Title: OPLAH 5-oxoprolinase, Bos taurus

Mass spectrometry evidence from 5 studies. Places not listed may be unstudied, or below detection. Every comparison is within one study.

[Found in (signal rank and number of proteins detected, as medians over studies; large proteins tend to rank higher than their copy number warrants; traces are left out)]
  kidney — #420 of 5200 (1 study)
  sperm — #1100 of 2100 (2 studies, 1100 to 1200)
  submandibular gland — #1400 of 3100 (1 study)

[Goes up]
  primary bovine myoblast lines derived from skeletal muscle and expanded in culture | conventional differentiation medium vs undifferentiated myoblasts in myoblast medium | 1.5-fold (n=2)